AUH AU RNA binding methylglutaconyl-CoA hydratase in Macaca mulatta

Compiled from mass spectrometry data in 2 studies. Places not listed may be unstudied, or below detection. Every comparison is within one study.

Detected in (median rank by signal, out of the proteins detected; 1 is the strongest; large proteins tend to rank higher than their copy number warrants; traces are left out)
  kidney	rank 360 of 5900 (1 study)
  hypothalamus	rank 560 of 6100 (1 study)
  hippocampus	rank 570 of 5800 (1 study)
  frontal pole	rank 640 of 6000 (1 study)
  heart	rank 500 of 3300 (1 study)
  supramarginal gyrus	rank 720 of 6200 (1 study)
  superior temporal gyrus	rank 730 of 6000 (1 study)
  adrenal gland	rank 1000 of 7100 (1 study)
  pituitary gland	rank 1900 of 7200 (1 study)
  thyroid gland	rank 1600 of 5000 (1 study)
  liver	rank 1700 of 4900 (1 study)
  entorhinal cortex	rank 850 of 1300 (1 study)
  primary visual cortex	rank 830 of 1200 (1 study)
  pancreas	rank 2000 of 5300 (1 study)
  thymus	rank 2400 of 6800 (1 study)
  duodenum	rank 2400 of 5900 (1 study)
  lung	rank 2800 of 6200 (1 study)
  stomach	rank 3000 of 6600 (1 study)
  carotid artery	rank 2700 of 4500 (1 study)
  cecum	rank 3300 of 6500 (1 study)
  skin of back	rank 3600 of 5300 (1 study)
  fallopian tube	rank 4000 of 6400 (1 study)
  spleen	rank 4300 of 6400 (1 study)